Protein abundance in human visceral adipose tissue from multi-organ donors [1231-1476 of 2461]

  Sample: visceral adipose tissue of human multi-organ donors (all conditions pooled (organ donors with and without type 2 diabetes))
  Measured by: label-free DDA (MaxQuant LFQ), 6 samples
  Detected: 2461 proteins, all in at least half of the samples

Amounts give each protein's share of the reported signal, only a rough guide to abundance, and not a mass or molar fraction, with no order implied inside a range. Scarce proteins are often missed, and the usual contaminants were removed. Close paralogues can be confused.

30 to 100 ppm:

| gene name | description |
| --- | --- |
| ACSL3 | Fatty acid CoA ligase Acsl3 |
| ADH1A | Alcohol dehydrogenase 1A |
| ADISSP | Adipose-secreted signaling protein |
| ADK | Adenosine kinase |
| AFG3L2 | Mitochondrial inner membrane m-AAA protease component AFG3L2 |
| AIMP2 | Aminoacyl tRNA synthase complex-interacting multifunctional protein 2 |
| ALDH16A1 | Aldehyde dehydrogenase family 16 member A1 |
| ALDH1A3 | Retinaldehyde dehydrogenase 3 |
| ALDH5A1 | Succinate-semialdehyde dehydrogenase, mitochondrial |
| ALYREF | THO complex subunit 4 |
| ANG | Angiogenin |
| ANK2 | Ankyrin-2 |
| ANKFY1 | Rabankyrin-5 |
| AP2S1 | AP-2 complex subunit sigma |
| AP3B1 | AP-3 complex subunit beta-1 |
| APEH | Acylamino-acid-releasing enzyme |
| APPL1 | DCC-interacting protein 13-alpha |
| APRT | Adenine phosphoribosyltransferase |
| ARRB1 | Beta-arrestin-1 |
| ATP1B3 | Sodium/potassium-transporting ATPase subunit beta-3 |
| ATP5PD | ATP synthase peripheral stalk subunit d, mitochondrial |
| ATP5PF | ATP synthase peripheral stalk subunit F6, mitochondrial |
| ATP6V0D1 | V-type proton ATPase subunit d 1 |
| BASP1 | Brain acid soluble protein 1 |
| BCAP29 | B-cell receptor-associated protein 29 |
| BCKDHA | 2-oxoisovalerate dehydrogenase subunit alpha, mitochondrial |
| BPNT1 | 3'(2'),5'-bisphosphate nucleotidase 1 |
| BST1 | ADP-ribosyl cyclase/cyclic ADP-ribose hydrolase 2 |
| BTNL9 | Butyrophilin-like protein 9 |
| CAMK2G | Calcium/calmodulin-dependent protein kinase type II subunit gamma |
| CAPG | Macrophage-capping protein |
| CARS1 | Cysteine--tRNA ligase, cytoplasmic |
| CBX3 | Chromobox protein homolog 3 |
| CDC42BPB | Serine/threonine-protein kinase MRCK beta |
| CDS2 | Phosphatidate cytidylyltransferase 2 |
| CES2 | Cocaine esterase |
| CHP1 | Calcineurin B homologous protein 1 |
| CKMT1A | Creatine kinase U-type, mitochondrial |
| CMBL | Carboxymethylenebutenolidase homolog |
| CNTFR | Ciliary neurotrophic factor receptor subunit alpha |
| COL12A1 | Collagen alpha-1(XII) chain |
| COL5A2 | Collagen alpha-2(V) chain |
| COQ5 | 2-methoxy-6-polyprenyl-1,4-benzoquinol methylase, mitochondrial |
| COX6B1 | Cytochrome c oxidase subunit 6B1 |
| CRK | Adapter molecule crk |
| CSNK2A1/CSNK2A3 | Casein kinase II subunit alpha |
| CTSZ | Cathepsin Z |
| CYBB | NADPH oxidase 2 |
| CZIB | CXXC motif containing zinc binding protein |
| DAB2 | Disabled homolog 2 |
| DDX19B/DDX19A | ATP-dependent RNA helicase DDX19B |
| DDX6 | Probable ATP-dependent RNA helicase DDX6 |
| DHRS7 | Dehydrogenase/reductase SDR family member 7 |
| DHX15 | ATP-dependent RNA helicase DHX15 |
| DIABLO | Diablo IAP-binding mitochondrial protein |
| DOCK11 | Dedicator of cytokinesis protein 11 |
| DPP3 | Dipeptidyl peptidase 3 |
| DPP7 | Dipeptidyl peptidase 2 |
| DTNA | Dystrobrevin alpha |
| DYNLRB1 | Dynein light chain roadblock-type 1 |
| EFHD2 | EF-hand domain-containing protein D2 |
| EHHADH | Peroxisomal bifunctional enzyme |
| EIF2S1 | Eukaryotic translation initiation factor 2 subunit 1 |
| EIF3H | Eukaryotic translation initiation factor 3 subunit H |
| EIF3J | Eukaryotic translation initiation factor 3 subunit J |
| EIF3K | Eukaryotic translation initiation factor 3 subunit K |
| EIF5B | Eukaryotic translation initiation factor 5B |
| EMC1 | ER membrane protein complex subunit 1 |
| ENO3 | Beta-enolase |
| ENTPD1 | Ectonucleoside triphosphate diphosphohydrolase 1 |
| EPB41 | Protein 4.1 |
| ETF1 | Eukaryotic peptide chain release factor subunit 1 |
| EZR | Ezrin |
| F9 | Coagulation factor IX |
| FAM120A | Constitutive coactivator of PPAR-gamma-like protein 1 |
| FBLN5 | Fibulin-5 |
| FECH | Ferrochelatase, mitochondrial |
| FERMT3 | Fermitin family homolog 3 |
| FIS1 | Mitochondrial fission 1 protein |
| FKBP9 | Peptidyl-prolyl cis-trans isomerase FKBP9 |
| FUBP1 | Far upstream element-binding protein 1 |
| GART | Trifunctional purine biosynthetic protein adenosine-3 |
| GDI1 | Rab GDP dissociation inhibitor alpha |
| GNA13 | Guanine nucleotide-binding protein subunit alpha-13 |
| GNAI3 | Guanine nucleotide-binding protein G(i) subunit alpha-3 |
| GPT | Alanine aminotransferase 1 |
| GYPC/CNTNAP2 | Glycophorin-C |
| HLA-C | HLA class I histocompatibility antigen, C alpha chain |
| HNRNPAB | Heterogeneous nuclear ribonucleoprotein A/B |
| HNRNPF | Heterogeneous nuclear ribonucleoprotein F |
| HPCAL1 | Hippocalcin-like protein 1 |
| HPR | Haptoglobin-related protein |
| IFI16 | Gamma-interferon-inducible protein 16 |
| IGFBP7 | Insulin-like growth factor-binding protein 7 |
| ILVBL | 2-hydroxyacyl-CoA lyase 2 |
| IMPDH2 | Inosine-5'-monophosphate dehydrogenase 2 |
| IPO7 | Importin-7 |
| ITGA6 | Integrin alpha-6 |
| KDSR | 3-ketodihydrosphingosine reductase |
| KHDRBS1 | KH domain-containing, RNA-binding, signal transduction-associated protein 1 |
| KHSRP | Far upstream element-binding protein 2 |
| KLC1 | Kinesin light chain 1 |
| KRT19 | Keratin, type I cytoskeletal 19 |
| LONP1 | Lon protease homolog, mitochondrial |
| LPL | Lipoprotein lipase |
| LRRC59 | Leucine-rich repeat-containing protein 59 |
| LYZ | Lysozyme C |
| M6PR | Cation-dependent mannose-6-phosphate receptor |
| MAP2K1 | Dual specificity mitogen-activated protein kinase kinase 1 |
| MAT2A | S-adenosylmethionine synthase isoform type-2 |
| MCFD2 | Multiple coagulation factor deficiency protein 2 |
| MECP2 | Methyl-CpG-binding protein 2 |
| MPO | Myeloperoxidase |
| MRAS | Ras-related protein M-Ras |
| MYH1 | Myosin-1 |
| MYL3 | Myosin light chain 3 |
| NACA | Nascent polypeptide-associated complex subunit alpha |
| NANS | N-acetylneuraminate-9-phosphate synthase |
| NCKAP1 | Nck-associated protein 1 |
| NFU1 | NFU1 iron-sulfur cluster scaffold homolog, mitochondrial |
| NIT2 | Omega-amidase NIT2 |
| NOP56 | Nucleolar protein 56 |
| NUCB2 | Nucleobindin-2 |
| NUDC | Nuclear migration protein nudC |
| PAK2 | Serine/threonine-protein kinase PAK 2 |
| PALMD | Palmdelphin |
| PBXIP1 | Pre-B-cell leukemia transcription factor-interacting protein 1 |
| PCBD1 | Pterin-4-alpha-carbinolamine dehydratase |
| PCBP2 | Poly(rC)-binding protein 2 |
| PCYT2 | Ethanolamine-phosphate cytidylyltransferase |
| PDCD5 | Programmed cell death protein 5 |
| PDE2A | cGMP-dependent 3',5'-cyclic phosphodiesterase |
| PEPD | Xaa-Pro dipeptidase |
| PITPNA | Phosphatidylinositol transfer protein alpha isoform |
| PLXDC2 | Plexin domain-containing protein 2 |
| PNLIP | Pancreatic triacylglycerol lipase |
| POFUT1 | GDP-fucose protein O-fucosyltransferase 1 |
| PPP2CB/PPP2CA | Serine/threonine-protein phosphatase 2A catalytic subunit beta isoform |
| PPP3CA/PPP3CB | Protein phosphatase 3 catalytic subunit alpha |
| PPP3R1 | Calcineurin subunit B type 1 |
| PPP5C | Serine/threonine-protein phosphatase 5 |
| PRKAG1 | 5'-AMP-activated protein kinase subunit gamma-1 |
| PRKG1 | cGMP-dependent protein kinase 1 |
| PRTN3 | Myeloblastin |
| PSMB3 | Proteasome subunit beta type-3 |
| PSMB4 | Proteasome subunit beta type-4 |
| PSMB6 | Proteasome subunit beta type-6 |
| PSMB7 | Proteasome subunit beta type-7 |
| PSMD10 | 26S proteasome non-ATPase regulatory subunit 10 |
| PURA | Transcriptional activator protein Pur-alpha |
| PXDN | Peroxidasin homolog |
| RAB18 | Ras-related protein Rab-18 |
| RAB5B | Ras-related protein Rab-5B |
| RAB8A | Ras-related protein Rab-8A |
| RASIP1 | Ras-interacting protein 1 |
| RBM3 | RNA-binding protein 3 |
| RBP4 | Retinol-binding protein 4 |
| RBP7 | Retinoid-binding protein 7 |
| RCN3 | Reticulocalbin-3 |
| RDX | Radixin |
| RPL24 | Large ribosomal subunit protein eL24 |
| RPL35 | Large ribosomal subunit protein uL29 |
| RPS24 | Small ribosomal subunit protein eS24 |
| RPS25 | Small ribosomal subunit protein eS25 |
| RRAGC/RRAGD | Ras-related GTP-binding protein C |
| RUVBL1 | RuvB-like 1 |
| RUVBL2 | RuvB-like 2 |
| SCAMP2 | Secretory carrier-associated membrane protein 2 |
| SCRN1 | Secernin-1 |
| SEC13 | Protein SEC13 homolog |
| SETD7 | Histone-lysine N-methyltransferase SETD7 |
| SF3B1 | Splicing factor 3B subunit 1 |
| SFXN1 | Sideroflexin-1 |
| SGCD | Delta-sarcoglycan |
| SHMT2 | Serine hydroxymethyltransferase, mitochondrial |
| SIGLEC1 | Sialoadhesin |
| SLC16A7 | Monocarboxylate transporter 2 |
| SLC25A10 | Mitochondrial dicarboxylate carrier |
| SLC2A1 | Solute carrier family 2, facilitated glucose transporter member 1 |
| SLC44A2 | Choline transporter-like protein 2 |
| SNRPD3 | Small nuclear ribonucleoprotein Sm D3 |
| SNX18 | Sorting nexin-18 |
| SPARC | SPARC |
| SPARCL1 | SPARC-like protein 1 |
| SRSF7 | Serine/arginine-rich splicing factor 7 |
| STT3A | Dolichyl-diphosphooligosaccharide--protein glycosyltransferase subunit STT3A |
| SULT1A4/SULT1A3 | Sulfotransferase 1A4 |
| SUMO3 | Small ubiquitin-related modifier 3 |
| SWAP70 | Switch-associated protein 70 |
| TAF15 | TATA-binding protein-associated factor 2N |
| TARS1 | Threonine--tRNA ligase 1, cytoplasmic |
| TBCA | Tubulin-specific chaperone A |
| TMEM33 | Transmembrane protein 33 |
| TMOD3 | Tropomodulin-3 |
| TMX1 | Thioredoxin-related transmembrane protein 1 |
| TNNT1 | Troponin T, slow skeletal muscle |
| TNS2 | Tensin-2 |
| TOMM70 | Mitochondrial import receptor subunit TOM70 |
| TOR1AIP2 | Torsin-1A-interacting protein 2 |
| TPR | Nucleoprotein TPR |
| TRIM25 | E3 ubiquitin/ISG15 ligase TRIM25 |
| TUBA1A/TUBA3E | Tubulin alpha-1A chain |
| UAP1 | UDP-N-acetylhexosamine pyrophosphorylase |
| UBR4 | E3 ubiquitin-protein ligase UBR4 |
| UCHL3 | Ubiquitin carboxyl-terminal hydrolase isozyme L3 |
| UQCRH | Cytochrome b-c1 complex subunit 6, mitochondrial |
| USP7 | Ubiquitin carboxyl-terminal hydrolase 7 |
| USP9X | Ubiquitin carboxyl-terminal hydrolase 9X |
| VAPA | Vesicle-associated membrane protein-associated protein A |
| VASP | Vasodilator-stimulated phosphoprotein |
| VKORC1L1 | Vitamin K epoxide reductase complex subunit 1-like protein 1 |
| VSIG4 | V-set and immunoglobulin domain-containing protein 4 |

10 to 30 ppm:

| symbol | protein name |
| --- | --- |
| AAMDC | Mth938 domain-containing protein |
| ARPC3 | Actin-related protein 2/3 complex subunit 3 |
| ASPA | Aspartoacylase |
| ATP5MK | ATP synthase F(0) complex subunit k, mitochondrial |
| BPHL | Serine hydrolase BPHL |
| CLEC3B | Tetranectin |
| DHRS1 | Dehydrogenase/reductase SDR family member 1 |
| EXOC5 | Exocyst complex component 5 |
| FUNDC2 | FUN14 domain-containing protein 2 |
| HARS1 | Histidine--tRNA ligase, cytoplasmic |
| HEXB | Beta-hexosaminidase subunit beta |
| IMPA1 | Inositol monophosphatase 1 |
| ITIH3 | Inter-alpha-trypsin inhibitor heavy chain H3 |
| LYVE1 | Lymphatic vessel endothelial hyaluronic acid receptor 1 |
| ME2 | NAD-dependent malic enzyme, mitochondrial |
| NMT1 | Glycylpeptide N-tetradecanoyltransferase 1 |
| OPLAH | 5-oxoprolinase |
| PITPNB | Phosphatidylinositol transfer protein beta isoform |
| PNPO | Pyridoxine-5'-phosphate oxidase |
| PRKAA1 | 5'-AMP-activated protein kinase catalytic subunit alpha-1 |
| PRPS1 | Ribose-phosphate pyrophosphokinase 1 |
| RAP2B | Ras-related protein Rap-2b |
| RBMX/RBMXL1 | RNA-binding motif protein, X chromosome |
| SEC63 | Translocation protein SEC63 homolog |
| SLC25A12 | Electrogenic aspartate/glutamate antiporter SLC25A12, mitochondrial |
| SNX27 | Sorting nexin-27 |
| SPR | Sepiapterin reductase |
| TNC | Tenascin |
| TPP2 | Tripeptidyl-peptidase 2 |
| TRAP1 | Heat shock protein 75 kDa, mitochondrial |
| TTLL12 | Tubulin--tyrosine ligase-like protein 12 |
| UBA2 | SUMO-activating enzyme subunit 2 |
| UBQLN1 | Ubiquilin-1 |
| VAMP3/VAMP2 | Vesicle-associated membrane protein 3 |